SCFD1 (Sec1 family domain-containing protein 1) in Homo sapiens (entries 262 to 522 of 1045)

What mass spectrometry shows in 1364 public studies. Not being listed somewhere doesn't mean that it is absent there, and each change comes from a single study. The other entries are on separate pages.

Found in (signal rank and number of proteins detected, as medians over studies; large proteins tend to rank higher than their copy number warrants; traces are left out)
LNCaP cells | no. 1100 of 5000 (8 studies, middle half 980 to 1500)
BT-549 cells | no. 1200 of 5900 (4 studies, 960 to 2200)
MD55A3 cells | no. 1400 of 7700 (1 study)
tumor | no. 1300 of 6200 (1 study)
pancreatic stellate cells | no. 1000 of 4200 (1 study)
SNU-C5 cells | no. 1400 of 8000 (1 study)
CD4+ T cells | no. 1400 of 7700 (3 studies, 940 to 1400)
stem cell-derived cardiomyocyte aggregates | no. 1000 of 4000 (1 study)
colorectal cancer organoids | no. 1300 of 6300 (2 studies, 870 to 1700)
hTERT RPE-1 cells | no. 1400 of 7100 (3 studies, 960 to 1400)
LP-1 cells | no. 1500 of 8100 (1 study)
HFF-1 cells (Homo sapiens with Monkeypox virus) | no. 900 of 3000 (1 study)
hematopoietic stem cells | no. 970 of 3500 (1 study)
epidermal keratinocytes | no. 760 of 2100 (2 studies, 660 to 860)
lung tumor | no. 1100 of 4700 (5 studies, 530 to 1500)
RERF-LC-KJ cells | no. 940 of 3300 (1 study)
right ventricle myocardium | no. 850 of 2600 (1 study)
UPMM2 cells | no. 900 of 3000 (1 study)
SK-N-SH cells (Homo sapiens with Severe acute respiratory syndrome coronavirus 2) | no. 1100 of 4600 (1 study)
mature monocyte-derived dendritic cells (Homo sapiens with human herpesvirus 2) | no. 1000 of 3800 (1 study)
lymphoma cell lines | no. 1600 of 9100 (1 study)
neural progenitor cells | no. 1300 of 6500 (4 studies, 1100 to 1900)
MKL-1 cells (Homo sapiens with Merkel cell polyomavirus) | no. 1000 of 3900 (1 study)
LX-2 cells | no. 1400 of 7300 (2 studies, 1200 to 1600)
jejunal enterocytes | no. 1300 of 6200 (1 study)
MKN45 cells | no. 820 of 2400 (1 study)
honeycomb cyst airway | no. 990 of 3500 (1 study)
cancer-associated fibroblasts | no. 1400 of 6700 (2 studies, 480 to 2300)
H226 cells | no. 940 of 3100 (1 study)
BT12 cells | no. 810 of 2400 (1 study)
HFF-1 cells | no. 1100 of 4700 (4 studies, 1000 to 1600)
293T cells (Homo sapiens with Severe acute respiratory syndrome coronavirus 2) | no. 1500 of 7600 (1 study)
HUVEC | no. 1300 of 6300 (6 studies, 560 to 2700)
mature monocyte-derived dendritic cells (Homo sapiens with human herpesvirus 1) | no. 1000 of 3800 (1 study)
cardiac fibroblasts | no. 960 of 3200 (2 studies, 590 to 1300)
SW480 and SW620 cells | no. 1000 of 3700 (1 study)
Caco-2 cells (Homo sapiens with Severe acute respiratory syndrome coronavirus 2) | no. 1200 of 5100 (4 studies, 720 to 1800)
monocyte-derived mature dendritic cells (Homo sapiens with Human alphaherpesvirus 2) | no. 1100 of 3900 (1 study)
skin fibroblasts | no. 1100 of 4100 (9 studies, middle half 800 to 1200)
breast cell lines | no. 820 of 2300 (1 study)
colon mucosa | no. 1000 of 3700 (4 studies, 850 to 1400)
bone marrow mesenchymal progenitor cells | no. 1000 of 3500 (1 study)
gastric tumor stroma | no. 670 of 1500 (1 study)
pericytes (Homo sapiens with Human immunodeficiency virus 1 with Severe acute respiratory syndrome coronavirus 2) | no. 1400 of 6500 (1 study)
BT40 cells | no. 1200 of 4600 (1 study)
NCI-H23 cells | no. 1300 of 5400 (2 studies)
NCI-H838 cells | no. 960 of 3100 (1 study)
myoblasts (Homo sapiens with Zika virus) | no. 980 of 3300 (1 study)
AGS cells | no. 1200 of 5300 (3 studies, 1100 to 1400)
pericytes (Homo sapiens with Severe acute respiratory syndrome coronavirus 2) | no. 1400 of 6500 (1 study)
lens | no. 540 of 980 (1 study)
iPSC-derived neurons | no. 1400 of 6800 (6 studies, 930 to 2200)
MDA-MB-231 cells | no. 1100 of 4300 (38 studies, middle half 900 to 1600)
mature monocyte-derived dendritic cells | no. 1100 of 3800 (1 study)
HaCaT cells | no. 1100 of 3900 (7 studies, 910 to 1400)
PNT1A cells | no. 1300 of 5300 (1 study)
WM239A cells | no. 1500 of 7200 (1 study)
esophagus | no. 920 of 2800 (6 studies, 660 to 1800)
AsPC-1 cells | no. 1100 of 4000 (3 studies, 610 to 1200)
Expi293F cells | no. 1000 of 3400 (1 study)
heart left ventricle | no. 1200 of 4300 (4 studies, 920 to 1600)
placenta | no. 800 of 2100 (2 studies, 750 to 850)
HK-2 cells | no. 1200 of 4600 (2 studies, 1000 to 1400)
Ewing sarcoma xenograft tumors (Homo sapiens with Mus musculus) | no. 1300 of 5600 (1 study)
astrocytes | no. 1200 of 4800 (2 studies, 800 to 1600)
293T cells | no. 1300 of 5400 (2 studies, 1200 to 1400)
HEK293T cells | no. 1300 of 5400 (44 studies, middle half 960 to 1600)
T-REx-293 cells | no. 1500 of 7100 (2 studies, 1100 to 1900)
midbrain organoids | no. 1200 of 4400 (2 studies, 990 to 1400)
SW620 cells | no. 1400 of 6500 (5 studies, 900 to 1800)
pancreatic tumor | no. 1300 of 5100 (4 studies, 960 to 1600)
H9 embryonic stem cells | no. 1200 of 4600 (1 study)
SK-MEL-147 cells | no. 1600 of 8000 (1 study)
Mono-Mac-6 cells | no. 1400 of 6000 (1 study)
adipose tissue mast cells | no. 970 of 3000 (1 study)
Calu-3 cells | no. 1500 of 7400 (2 studies, 1100 to 1900)
NALM-6 cells | no. 1600 of 8100 (1 study)
monocyte-derived macrophages | no. 1200 of 4300 (9 studies, middle half 920 to 1400)
high-grade glioma | no. 1100 of 3500 (2 studies, 450 to 1700)
UPMM3 cells | no. 1000 of 3200 (1 study)
NUGC-4 cells | no. 870 of 2300 (1 study)
trophoblast stem cells | no. 1300 of 5200 (2 studies, 870 to 1700)
brain organoids (Homo sapiens with Oropouche virus) | no. 1300 of 5200 (1 study)
DKFZ-BT66 cells | no. 1400 of 5700 (1 study)
B-ALL cells | no. 780 of 1800 (1 study)
pancreatic β-like cell spheroids | no. 880 of 2400 (1 study)
renal proximal tubular epithelial cells | no. 1600 of 7500 (1 study)
soleus muscle | no. 1200 of 4700 (2 studies, 960 to 1500)
SET-2 cells | no. 1400 of 5900 (1 study)
SNU-387 cells | no. 1500 of 6300 (2 studies, 1300 to 1600)
peripheral blood AML blasts | no. 1400 of 5500 (1 study)
hepatocyte-like cells | no. 1000 of 3300 (1 study)
pancreatic tumor epithelium | no. 1000 of 3200 (1 study)
iPSC-derived cardioids | no. 1200 of 4600 (1 study)
KARPAS-45 cells | no. 1100 of 3400 (1 study)
NCI-H1975 cells | no. 1400 of 5500 (2 studies, 1200 to 1600)
ARPE-19 cells | no. 1500 of 6600 (2 studies, 1100 to 1900)
tumor pericytes | no. 1400 of 5600 (1 study)
gingival epithelial cells | no. 620 of 1100 (1 study)
A549 cells | no. 1500 of 6300 (28 studies, middle half 1100 to 2100)
tumor-associated macrophages | no. 1300 of 4700 (2 studies, 1100 to 1500)
bone marrow stromal cells | no. 990 of 2800 (2 studies, 900 to 1100)
AML blasts | no. 1400 of 5800 (2 studies, 1100 to 1700)
MIA PaCa-2 cells | no. 1300 of 5200 (11 studies, middle half 920 to 1600)
brown adipocytes | no. 1000 of 3100 (1 study)
LS174T cells | no. 1300 of 4700 (2 studies, 1000 to 1500)
frontal lobe | no. 1000 of 3000 (1 study)
NCI-H2030 cells | no. 1400 of 5600 (2 studies, 1100 to 1700)
platelets | no. 1100 of 3300 (6 studies, 600 to 1900)
skin mast cells | no. 1000 of 2900 (1 study)
HAP1 cells | no. 1600 of 7000 (12 studies, middle half 1100 to 2100)
monocyte-derived mature dendritic cells | no. 1200 of 3900 (1 study)
skin tumor | no. 1500 of 6500 (1 study)
A431 cells | no. 1500 of 6200 (4 studies, 1300 to 2000)
ChiPS4 cells | no. 1200 of 3900 (1 study)
CD8+ T cells | no. 990 of 2800 (2 studies, 740 to 1200)
SUM159PT cells | no. 1400 of 5600 (5 studies, 400 to 2000)
iPSC-derived macrophages | no. 1300 of 4500 (4 studies, 360 to 1900)
ovarian tumor | no. 1600 of 7300 (3 studies, 1200 to 2100)
microglia | no. 1600 of 7200 (1 study)
left ventricle myocardium | no. 980 of 2700 (1 study)
induced neurons | no. 1400 of 5900 (5 studies, 1100 to 2400)
PC-3 cells | no. 1400 of 5800 (10 studies, middle half 1100 to 1800)
RPE1 cells | no. 1000 of 3000 (5 studies, 640 to 1400)
KGN cells | no. 1200 of 4100 (3 studies, 1100 to 1500)
renal proximal tubular epithelial cells (Homo sapiens with BK polyomavirus) | no. 1600 of 7500 (1 study)
HEK293A cells | no. 1300 of 4400 (1 study)
HPNE cells | no. 1300 of 4900 (1 study)
SiHa cells (Homo sapiens with Human papillomavirus type 16) | no. 1200 of 3900 (1 study)
monocyte-derived mature dendritic cells (Homo sapiens with Human alphaherpesvirus 1) | no. 1200 of 3900 (1 study)
Kasumi-1 cells | no. 1300 of 4500 (3 studies, 910 to 1400)
paraganglioma | no. 1100 of 3500 (1 study)
A549 cells (Homo sapiens with Influenza A virus) | no. 1600 of 7100 (4 studies, 1300 to 2000)
HBEC3-KT cells | no. 1300 of 4600 (1 study)
MCF-7 cells | no. 1300 of 4600 (30 studies, middle half 1100 to 1600)
colon | no. 1300 of 4400 (7 studies, 270 to 1800)
MM6 cells | no. 1500 of 5900 (1 study)
primary hepatocytes | no. 1400 of 5400 (2 studies)
iPSC-derived cortical neurons | no. 1400 of 5500 (2 studies, 780 to 2100)
myoblasts | no. 1000 of 2700 (2 studies, 990 to 1000)
KBM-7 cells | no. 1700 of 7500 (1 study)
HEK293 Flp-In cells | no. 1800 of 8400 (1 study)
HCC1937 cells | no. 1200 of 4100 (1 study)
patient-derived tumoroids | no. 1600 of 6600 (1 study)
OE19 cells | no. 1100 of 3200 (1 study)
AC16 cells | no. 1600 of 6500 (2 studies, 1300 to 1900)
pancreatic cancer cells | no. 1600 of 6300 (3 studies, 1400 to 2400)
chronic lymphocytic leukemia cells | no. 1200 of 3800 (3 studies, 760 to 1700)
regulatory T cells | no. 1100 of 3100 (1 study)
HCT116 cells | no. 1400 of 5300 (33 studies, middle half 1200 to 1500)
exocrine pancreas parenchyma | no. 980 of 2500 (1 study)
MDA-MB-468 cells | no. 1500 of 5600 (5 studies, 620 to 1500)
N/TERT keratinocytes | no. 1400 of 4700 (1 study)
podocytes | no. 1000 of 2700 (2 studies, 980 to 1100)
iPSC-derived cardiac cells | no. 1600 of 6800 (1 study)
JSQ-3 cells | no. 1100 of 3300 (1 study)
foreskin fibroblasts | no. 1100 of 3000 (3 studies, 920 to 1600)
CD34+ hematopoietic stem/progenitor cells | no. 1700 of 7000 (1 study)
HFF cells infected with parasites (Toxoplasma gondii with Homo sapiens) | no. 1300 of 4000 (1 study)
coronary artery endothelial cells | no. 1200 of 3900 (4 studies, 1000 to 1700)
MNT-1 cells | no. 1500 of 5800 (2 studies, 1100 to 2000)
iPSC-derived microglia | no. 1600 of 6700 (2 studies, 1200 to 2100)
NBL-S cells | no. 1200 of 3900 (1 study)
circulating osteoprogenitor cells | no. 1100 of 2900 (1 study)
low-grade serous ovarian carcinoma cell lines | no. 1500 of 5500 (1 study)
MOLT-4 cells | no. 1500 of 5600 (2 studies)
BEAS-2B cells | no. 1400 of 5100 (2 studies, 920 to 2000)
HT-1080 cells | no. 1400 of 5000 (5 studies, 890 to 1700)
K562 cells | no. 1600 of 6000 (22 studies, middle half 1400 to 2100)
SK-N-BE(2) cells | no. 1600 of 6600 (2 studies, 1500 to 1800)
myotubes | no. 1000 of 2500 (3 studies, 880 to 2500)
LOUCY cells | no. 1200 of 3600 (1 study)
A549 cells (Homo sapiens with Influenza B virus) | no. 1500 of 5300 (1 study)
SK-MEL-28 cells | no. 1700 of 7000 (2 studies, 1600 to 1800)
hepatocytes | no. 1200 of 3500 (7 studies, 1100 to 1500)
endometrium | no. 1300 of 4000 (1 study)
SQ20B cells | no. 1200 of 3200 (1 study)
premotor cortex | no. 1200 of 3700 (1 study)
KM12L4a cells | no. 1500 of 5600 (1 study)
WI-38 cells | no. 1000 of 2500 (1 study)
kidney cortex | no. 1400 of 4600 (2 studies)
Flp-In 293 cells | no. 1800 of 7700 (1 study)
A549 cells (Homo sapiens with Severe acute respiratory syndrome coronavirus 2) | no. 1300 of 4100 (4 studies, 770 to 2000)
mammary epithelial and breast cancer cell lines | no. 1300 of 4300 (1 study)
ovarian clear cell carcinoma cells | no. 1600 of 6100 (1 study)
UPMD2 cells | no. 1200 of 3200 (1 study)
head and neck squamous cell carcinoma tumor | no. 2000 of 9200 (1 study)
amniotic fluid cells | no. 1100 of 2700 (1 study)
DKFZ-BT40 cells | no. 1500 of 5600 (1 study)
iPSC-derived myoblasts | no. 1600 of 5700 (1 study)
bronchial epithelial cells | no. 1300 of 3700 (3 studies, 690 to 1300)
HL-60 cells | no. 1500 of 5400 (5 studies, 860 to 1900)
MO3.13 cells | no. 1000 of 2400 (2 studies)
conventional CD4+ T cells | no. 1100 of 3000 (1 study)
HEK293 cells | no. 1600 of 6000 (46 studies, middle half 1200 to 2100)
keratinocytes | no. 1300 of 4100 (6 studies, 670 to 2100)
liver metastasis | no. 1700 of 7000 (1 study)
GAMG cells | no. 1700 of 7000 (2 studies, 1500 to 2000)
NT2-D1 cells | no. 1400 of 4800 (1 study)
SF188 cells | no. 1100 of 2800 (1 study)
SK-HEP-1 cells | no. 1300 of 3600 (1 study)
SD-1 cells | no. 1600 of 5700 (1 study)
craniopharyngioma | no. 1300 of 3600 (1 study)
HCC38 cells | no. 650 of 960 (1 study)
UT-7 cells | no. 1600 of 5900 (1 study)
H4 neuroglioma cells | no. 1200 of 3500 (1 study)
CFPAC-1 cells | no. 980 of 2200 (2 studies, 900 to 1100)
leukemic stem/progenitor cells | no. 1900 of 7800 (1 study)
cytotrophoblast progenitor cells | no. 1100 of 2900 (1 study)
iPSC-derived cardiomyocytes | no. 1400 of 4600 (8 studies, middle half 840 to 1600)
lung | no. 1200 of 3400 (9 studies, middle half 840 to 1400)
breast tumor | no. 1300 of 4100 (7 studies, 950 to 2200)
KM12C cells | no. 1700 of 6800 (1 study)
Panc-1 cells | no. 1600 of 5900 (7 studies, 810 to 2200)
CD8+ CAR-T cells | no. 1700 of 6400 (1 study)
U1 cells (Homo sapiens with Human immunodeficiency virus 1) | no. 1700 of 6400 (1 study)
iPSC-derived podocytes | no. 1200 of 3400 (1 study)
sperm | no. 1400 of 4500 (6 studies, 810 to 2200)
RD cells (Homo sapiens with Enterovirus A71) | no. 1100 of 2600 (1 study)
PEER cells | no. 1200 of 3400 (1 study)
OVCAR-3 cells | no. 1800 of 7300 (3 studies, 1400 to 1800)
cultured adipocytes | no. 1600 of 6000 (1 study)
EA.hy926 cells | no. 1900 of 7900 (2 studies, 1200 to 2500)
Capan-2 cells | no. 1000 of 2400 (3 studies, 970 to 1300)
CD34+ bone marrow cells | no. 1400 of 4100 (1 study)
oral squamous cell carcinoma tissue | no. 880 of 1700 (1 study)
Ishikawa cells | no. 1600 of 5400 (2 studies, 1500 to 1600)
skin-derived mast cells | no. 1400 of 4100 (1 study)
hCMEC/D3 cells | no. 1600 of 5500 (2 studies, 1200 to 2000)
A2780 cells | no. 1700 of 6100 (4 studies, 1300 to 3000)
skin | no. 1300 of 3400 (10 studies, middle half 1100 to 1700)
KG-1 cells | no. 1700 of 6000 (1 study)
stratum corneum | no. 1300 of 3500 (1 study)
KG-1a cells | no. 1700 of 6000 (1 study)
CD3+ T cells | no. 1200 of 3100 (1 study)
A-498 cells | no. 1600 of 5300 (2 studies, 1200 to 2000)
pluripotent stem cells | no. 1600 of 5600 (1 study)
HEL92.1.7 cells | no. 1700 of 5800 (1 study)
SK-N-SH cells (Homo sapiens with West Nile virus) | no. 1200 of 3200 (1 study)
BLM cells | no. 1900 of 7700 (1 study)
glioblastoma cells | no. 1500 of 5000 (6 studies, 1000 to 2200)
RPMI-8226 cells | no. 1700 of 6200 (2 studies, 1300 to 2100)
SK-OV-3 cells | no. 1400 of 4400 (4 studies, 1000 to 3100)
SH-SY5Y cells | no. 1900 of 7300 (14 studies, middle half 1500 to 2100)
CHLA-266 cells | no. 1100 of 2700 (1 study)
left atrium | no. 1600 of 5300 (1 study)
kidney | no. 1400 of 3900 (5 studies, 1300 to 2400)
SK-N-SH cells (Homo sapiens with Japanese encephalitis virus) | no. 1200 of 3200 (1 study)
ventricular zone | no. 1100 of 2600 (1 study)
jejunal mucosa | no. 1800 of 6400 (1 study)
SK-N-SH cells | no. 1300 of 3300 (1 study)
HSC-6 cells | no. 1300 of 3200 (1 study)
HFE145 cells | no. 1100 of 2400 (1 study)
CCRF-CEM cells | no. 1300 of 3600 (1 study)
2102Ep cells | no. 1200 of 3200 (1 study)
air-liquid interface bronchial epithelial cultures (Homo sapiens with Rhinovirus C) | no. 970 of 1900 (1 study)
low-density neutrophils | no. 1300 of 3200 (1 study)
brainstem organoids | no. 1200 of 3000 (1 study)
right atrium | no. 1600 of 5200 (2 studies, 1600 to 1700)
ileum | no. 1300 of 3500 (1 study)
Ramos cells | no. 1500 of 4500 (5 studies, 1100 to 1800)